TNS1 (Tensin-1) in Homo sapiens (entries 1 to 257 of 773)

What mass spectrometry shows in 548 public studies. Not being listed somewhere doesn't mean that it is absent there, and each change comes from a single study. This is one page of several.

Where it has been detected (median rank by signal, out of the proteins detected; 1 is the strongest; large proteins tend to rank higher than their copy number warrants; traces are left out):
iris | no. 66 of 2800 (1 study)
spleen | no. 83 of 3200 (1 study)
tumor | no. 120 of 6200 (1 study)
colon submucosa/wall | no. 100 of 3000 (1 study)
synovial membrane | no. 160 of 7000 (1 study)
UMRC-2 cells | no. 99 of 2400 (1 study)
thoracic aorta | no. 170 of 6800 (1 study)
testis | no. 140 of 3900 (2 studies, 110 to 180)
infrarenal aorta | no. 110 of 2300 (1 study)
adipocytes | no. 150 of 3700 (2 studies, 120 to 180)
right atrial appendage | no. 150 of 3900 (1 study)
pancreatic neuroendocrine neoplasm | no. 210 of 7000 (1 study)
umbilical artery | no. 58 of 500 (1 study)
glomeruli | no. 110 of 1600 (3 studies, 38 to 280)
urinary bladder | no. 180 of 4600 (1 study)
glomerulus | no. 110 of 1600 (6 studies, 57 to 530)
kidney tubular epithelial cells | no. 280 of 9200 (1 study)
kidney tubulointerstitium | no. 260 of 6800 (1 study)
subcutaneous adipose tissue | no. 190 of 3100 (4 studies, 63 to 250)
visceral adipose tissue | no. 160 of 2300 (3 studies, 140 to 310)
kidney tubules | no. 240 of 5000 (1 study)
femoral artery | no. 220 of 3600 (1 study)
right atrium | no. 300 of 5200 (2 studies, 200 to 400)
SGBS preadipocytes | no. 220 of 2600 (1 study)
left atrium | no. 310 of 5300 (1 study)
paraganglioma | no. 250 of 3500 (1 study)
lung microvascular endothelial cells | no. 300 of 4600 (1 study)
carotid atherosclerotic plaque | no. 240 of 3000 (2 studies, 35 to 450)
kidney cortex | no. 320 of 4600 (2 studies, 160 to 480)
dermis | no. 240 of 2500 (2 studies, 24 to 450)
fibroblasts (Homo sapiens with Human betaherpesvirus 5) | no. 420 of 6900 (1 study)
aortic endothelial cells | no. 490 of 8600 (1 study)
fibroblasts (Homo sapiens with Murine respirovirus) | no. 450 of 7300 (1 study)
adrenal gland | no. 420 of 6300 (3 studies, 420 to 580)
pancreatic tumor stroma | no. 230 of 1900 (1 study)
coronary artery | no. 160 of 880 (1 study)
brain endothelial cells | no. 510 of 8500 (1 study)
liver endothelial cells | no. 520 of 8400 (1 study)
lung endothelial cells | no. 530 of 8500 (1 study)
bone marrow reticulocytes | no. 240 of 1700 (1 study)
pancreatic tumor | no. 410 of 5100 (4 studies, 300 to 540)
colon | no. 380 of 4300 (8 studies, middle half 320 to 1300)
heart left ventricle | no. 320 of 3100 (5 studies, 160 to 1200)
cardiac endothelial cells | no. 540 of 8400 (1 study)
appendix | no. 260 of 2000 (1 study)
placental villi (Homo sapiens with Zika virus) | no. 340 of 3200 (1 study)
olfactory mucosa | no. 350 of 3300 (1 study)
kidney endothelial cells | no. 560 of 8500 (1 study)
ARPE-19 cells | no. 550 of 8300 (1 study)
valve interstitial cells | no. 530 of 7600 (1 study)
prostate | no. 310 of 2500 (5 studies, 130 to 1800)
uterosacral ligament | no. 190 of 870 (1 study)
placental villi | no. 360 of 3200 (1 study)
seminal vesicle | no. 280 of 1800 (1 study)
TIG-3 cells | no. 540 of 6700 (1 study)
decidua | no. 290 of 1900 (1 study)
osteoblasts | no. 560 of 7100 (1 study)
trigeminal ganglion | no. 320 of 2300 (1 study)
carotid artery | no. 310 of 2200 (1 study)
pheochromocytoma cells | no. 420 of 3600 (1 study)
mitral valve | no. 310 of 1900 (2 studies, 190 to 430)
muscle-tendon tissue | no. 390 of 3000 (1 study)
lymph node perfusate | no. 290 of 1500 (1 study)
brown adipocytes | no. 420 of 3100 (1 study)
renal proximal tubular epithelial cells (Homo sapiens with BK polyomavirus) | no. 680 of 7500 (1 study)
vertebra bone marrow | no. 580 of 5400 (1 study)
skull bone marrow | no. 520 of 4300 (1 study)
reticulocytes | no. 270 of 1200 (1 study)
renal proximal tubular epithelial cells | no. 700 of 7500 (1 study)
left ventricle | no. 580 of 5000 (5 studies, 340 to 1000)
lung | no. 450 of 2900 (10 studies, middle half 290 to 580)
cerebral arteries | no. 170 of 430 (1 study)
hepatic stellate cells | no. 670 of 6400 (1 study)
alveoli | no. 310 of 1400 (1 study)
nasal mucosa | no. 420 of 2400 (2 studies, 270 to 560)
cancer-associated fibroblasts | no. 700 of 6700 (2 studies, 610 to 790)
fibroblastic foci | no. 380 of 2000 (2 studies, 190 to 580)
meibomian gland carcinoma cells | no. 530 of 3800 (1 study)
blood outgrowth endothelial cells | no. 790 of 8300 (1 study)
blood | no. 510 of 3400 (1 study)
kidney | no. 480 of 3000 (7 studies, 170 to 1600)
1BR3-hTERT cells | no. 770 of 7400 (1 study)
interventricular septum | no. 660 of 5400 (1 study)
HFFF2 cells | no. 730 of 6700 (1 study)
sural nerve | no. 280 of 920 (1 study)
adrenal medulla | no. 470 of 2400 (1 study)
mesenchymal stem cells | no. 660 of 4800 (4 studies, 430 to 1700)
451Lu cells | no. 610 of 4000 (1 study)
metastatic tumor | no. 440 of 2100 (1 study)
breast | no. 500 of 2600 (5 studies, 320 to 900)
articular chondrocytes | no. 860 of 7200 (1 study)
fibroblasts | no. 780 of 5700 (6 studies, 260 to 2900)
bone marrow mesenchymal stromal cells | no. 730 of 4800 (2 studies, 400 to 1100)
exocrine pancreas parenchyma | no. 530 of 2500 (1 study)
mesangial cells | no. 880 of 6800 (1 study)
coronary artery smooth muscle cells | no. 650 of 3600 (2 studies, 520 to 780)
mammary gland | no. 340 of 950 (1 study)
Tig120 fibroblasts | no. 660 of 3500 (1 study)
synovial fibroblasts | no. 720 of 4100 (2 studies, 510 to 920)
colon mucosa | no. 650 of 3300 (3 studies, 220 to 980)
pelvis bone marrow | no. 850 of 5500 (1 study)
A-498 cells | no. 990 of 7400 (1 study)
pleura | no. 860 of 5500 (1 study)
ovary | no. 700 of 3600 (2 studies, 660 to 730)
mural thrombus | no. 490 of 1700 (1 study)
intracranial artery | no. 240 of 420 (1 study)
esophagus | no. 920 of 5800 (3 studies, 670 to 1600)
Burkitt lymphoma tumor | no. 840 of 4900 (1 study)
blood platelets | no. 740 of 3700 (2 studies, 380 to 1100)
colorectal tumor | no. 770 of 4000 (5 studies, 490 to 1400)
skin fibroblasts | no. 780 of 4100 (9 studies, middle half 660 to 900)
cultured adipocytes | no. 960 of 6000 (1 study)
white matter | no. 910 of 5200 (2 studies, 770 to 1000)
meninges | no. 710 of 3100 (1 study)
lentoid bodies | no. 1200 of 8700 (1 study)
aortic valve | no. 790 of 3800 (1 study)
liver spheroids | no. 1000 of 5900 (1 study)
myoblasts (Homo sapiens with Zika virus) | no. 750 of 3300 (1 study)
myoblasts | no. 760 of 3400 (1 study)
tubulointerstitium | no. 480 of 1300 (1 study)
aortic smooth muscle cells | no. 990 of 5300 (1 study)
HFFF-TERT fibroblasts (Homo sapiens with Vaccinia virus) | no. 1200 of 6900 (2 studies, 480 to 1900)
midbrain organoids | no. 1100 of 6300 (1 study)
soleus muscle | no. 990 of 4700 (2 studies, 960 to 1000)
liver metastasis | no. 1200 of 7000 (1 study)
anus | no. 740 of 2600 (1 study)
HFFF-TERT fibroblasts | no. 1200 of 6900 (2 studies, 520 to 1900)
gastric tumor stroma | no. 590 of 1500 (1 study)
lung tumor | no. 1000 of 4700 (5 studies, 210 to 1700)
metastatic pancreatic ductal adenocarcinoma tumor | no. 1300 of 7000 (1 study)
dermal fibroblasts | no. 1100 of 5700 (9 studies, middle half 1100 to 1300)
heart | no. 900 of 3500 (4 studies, 570 to 1200)
left ventricle myocardium | no. 800 of 2700 (2 studies, 550 to 1000)
skin | no. 920 of 3600 (8 studies, middle half 500 to 1100)
thyroid gland | no. 980 of 4100 (2 studies, 950 to 1000)
pancreatic stroma | no. 690 of 2000 (1 study)
cartilage chondrocytes | no. 860 of 3100 (1 study)
HFF-1 cells | no. 1100 of 5400 (3 studies, 780 to 2600)
adipose-derived stem cells | no. 870 of 3100 (1 study)
temporal artery | no. 1000 of 4200 (1 study)
myocardium | no. 860 of 2800 (1 study)
astrocytes | no. 1200 of 5600 (1 study)
adipose tissue mast cells | no. 880 of 3000 (1 study)
lung alveoli | no. 670 of 1700 (1 study)
exocrine pancreas | no. 1300 of 6700 (1 study)
ovarian tumor | no. 1400 of 7300 (3 studies, 1100 to 2200)
WI-38 cells | no. 830 of 2500 (1 study)
HFFF-TERT fibroblasts (Homo sapiens with Human betaherpesvirus 5) | no. 1400 of 7000 (2 studies, 420 to 2400)
HFFF-TERT fibroblasts (Homo sapiens with human cytomegalovirus) | no. 1300 of 5800 (1 study)
HFF-1 cells (Homo sapiens with Human betaherpesvirus 5) | no. 1200 of 5100 (1 study)
motor cortex | no. 940 of 3000 (1 study)
bone marrow mesenchymal stem cells | no. 1300 of 5500 (2 studies, 920 to 1700)
foreskin fibroblasts | no. 950 of 3000 (3 studies, 290 to 1500)
KGN cells | no. 1100 of 4100 (3 studies, 950 to 1700)
platelets | no. 1000 of 3300 (6 studies, 850 to 1400)
SK-MEL-28 cells | no. 1900 of 11000 (1 study)
sonicate fluid | no. 940 of 2700 (1 study)
1321N1 cells | no. 1900 of 11000 (1 study)
SK-N-SH cells (Homo sapiens with Severe acute respiratory syndrome coronavirus 2) | no. 1200 of 4600 (1 study)
melanoma | no. 1400 of 6100 (2 studies, 810 to 2000)
breast tumor | no. 1200 of 4500 (4 studies, 710 to 2700)
glioblastoma | no. 1500 of 6400 (3 studies, 1400 to 2400)
melanoma tumor | no. 970 of 2700 (1 study)
skin mast cells | no. 1000 of 2900 (1 study)
MRC-5 cells | no. 920 of 2400 (2 studies, 390 to 1400)
endometrium | no. 1200 of 4000 (1 study)
craniopharyngioma | no. 1100 of 3600 (1 study)
right ventricle myocardium | no. 980 of 2600 (1 study)
pelvis | no. 1400 of 5400 (1 study)
cardiac fibroblasts | no. 1100 of 3200 (2 studies, 630 to 1500)
pancreatic islets | no. 1300 of 4700 (3 studies, 540 to 1800)
liver sinusoidal endothelial cells | no. 1600 of 6800 (1 study)
bile duct | no. 1300 of 4600 (1 study)
pancreatic stellate cells | no. 630 of 1000 (1 study)
ileum | no. 1200 of 3500 (1 study)
occipital artery | no. 1300 of 4200 (1 study)
type 1 skeletal muscle fibers | no. 860 of 1900 (1 study)
liver | no. 1400 of 4700 (19 studies, middle half 1100 to 1700)
type 2 skeletal muscle fibers | no. 860 of 1900 (1 study)
olfactory neuroepithelial cells | no. 1100 of 2900 (1 study)
iPSC-derived cardiomyocytes | no. 1500 of 6000 (5 studies, 1200 to 7100)
ERα-CALUX cells | no. 1400 of 4700 (1 study)
prefrontal cortex | no. 1900 of 8500 (1 study)
ovarian carcinoma | no. 1400 of 4400 (1 study)
LX-2 cells | no. 1700 of 7300 (2 studies, 1100 to 2400)
medulloblastoma tumor | no. 1900 of 8300 (1 study)
thyroid | no. 890 of 1900 (1 study)
skeletal muscle fibers | no. 920 of 2000 (6 studies, 580 to 980)
pancreatic tumor epithelium | no. 1200 of 3200 (1 study)
HFF-1 cells (Homo sapiens with Monkeypox virus) | no. 1100 of 3000 (1 study)
HPNE cells | no. 1500 of 4900 (1 study)
glioblastoma tumor | no. 1200 of 3100 (1 study)
dermal microvascular endothelial cells | no. 1700 of 6500 (1 study)
brainstem | no. 1400 of 4000 (1 study)
iPSC-derived retinal pigment epithelium | no. 1900 of 7600 (1 study)
pancreas | no. 1300 of 3600 (6 studies, 210 to 1900)
intestine | no. 1000 of 2400 (2 studies, 910 to 1200)
Hs 578T cells | no. 1600 of 5600 (2 studies, 1500 to 1800)
Merkel cell carcinoma xenograft tumor (Homo sapiens with Mus musculus) | no. 2200 of 11000 (1 study)
hTERT RPE-1 cells | no. 1800 of 7100 (3 studies, 900 to 2400)
RCC4 cells | no. 1700 of 6300 (1 study)
hippocampus | no. 1400 of 4200 (3 studies, 1300 to 1700)
skeletal muscle | no. 1100 of 2600 (12 studies, middle half 870 to 1300)
skeletal muscle myotubes | no. 1300 of 3400 (2 studies, 1100 to 1500)
HFFF2 cells (Homo sapiens with Human betaherpesvirus 5) | no. 1900 of 6800 (1 study)
mature scar | no. 850 of 1400 (1 study)
fibroblasts (Homo sapiens with human cytomegalovirus) | no. 1800 of 6600 (1 study)
cardiac organoids | no. 1700 of 5200 (2 studies, 1300 to 2000)
thrombus | no. 1100 of 2300 (1 study)
skull | no. 1500 of 4200 (2 studies, 1100 to 1900)
SCC13 cells | no. 1600 of 4400 (1 study)
lymph node | no. 1100 of 2000 (1 study)
proximal tubular epithelial cells | no. 1900 of 6400 (1 study)
SW1990 cells | no. 2000 of 7000 (1 study)
vertebra | no. 1800 of 5700 (1 study)
meningioma | no. 980 of 1600 (2 studies, 530 to 1400)
epithelium overlying fibroblastic foci | no. 1200 of 2500 (1 study)
placenta barrier model | no. 2100 of 7000 (1 study)
oral squamous cell carcinoma tissue | no. 1000 of 1700 (1 study)
medulloblastoma | no. 2200 of 7700 (2 studies, 1800 to 2600)
CA1 region of hippocampus | no. 1800 of 5300 (1 study)
U2OS cells | no. 2100 of 6700 (11 studies, middle half 1400 to 3000)
placenta | no. 1300 of 2500 (1 study)
astrocytes (Homo sapiens with Severe acute respiratory syndrome coronavirus 2) | no. 1900 of 5600 (1 study)
gingival fibroblasts (Homo sapiens with Human alphaherpesvirus 1) | no. 1900 of 5200 (1 study)
head and neck squamous cell carcinoma tumor | no. 2600 of 9200 (1 study)
olfactory bulb | no. 1500 of 3000 (2 studies, 1100 to 1900)
substantia nigra | no. 1900 of 5000 (2 studies, 1800 to 2000)
astrocytes (Homo sapiens with Human immunodeficiency virus 1 with Severe acute respiratory syndrome coronavirus 2) | no. 2000 of 5600 (1 study)
umbilical vein endothelial cells | no. 2100 of 6200 (2 studies, 1600 to 2700)
skin-derived mast cells | no. 1800 of 4100 (1 study)
small airway | no. 1500 of 2600 (1 study)
myotubes | no. 1400 of 2500 (3 studies, 1000 to 2900)
anterior lens capsule | no. 2100 of 5500 (1 study)
osteosarcoma cells | no. 2400 of 7100 (1 study)
endothelial colony forming cells | no. 2600 of 8300 (1 study)
RPTEC/TERT1 cells | no. 1500 of 2700 (1 study)
THP-1 macrophages | no. 1900 of 4000 (2 studies, 300 to 3400)
hepatocytes | no. 2000 of 4600 (4 studies, 1700 to 2400)
SK-MEL-239 cells | no. 2000 of 4700 (1 study)
EA.hy926 cells | no. 2700 of 7900 (2 studies, 1600 to 3700)
skin tumor | no. 2400 of 6500 (1 study)
iPSC-derived endothelial cells | no. 2500 of 6700 (1 study)
granulosa cells | no. 2200 of 5200 (2 studies, 1500 to 2900)
coronary artery endothelial cells | no. 2100 of 4800 (2 studies, 2100 to 2200)
primary hepatocytes | no. 2300 of 5400 (2 studies, 2100 to 2400)
embryoid bodies | no. 3000 of 9000 (1 study)
occipital cortex | no. 1900 of 3800 (1 study)
brain | no. 2200 of 4900 (4 studies, 2100 to 2400)
imBMEP-A cells | no. 1900 of 3500 (1 study)
Caco-2 cells | no. 2600 of 6000 (2 studies, 2500 to 2600)
giant cell tumor of bone cells | no. 2800 of 7000 (1 study)
hepatocyte spheroids | no. 1900 of 3400 (2 studies, 1700 to 2200)
oral squamous cell carcinoma | no. 2300 of 4600 (1 study)
embryonic stem cells | no. 3200 of 9000 (1 study)
BJ fibroblasts | no. 1700 of 2500 (1 study)
retinal pigment epithelium | no. 2900 of 7100 (1 study)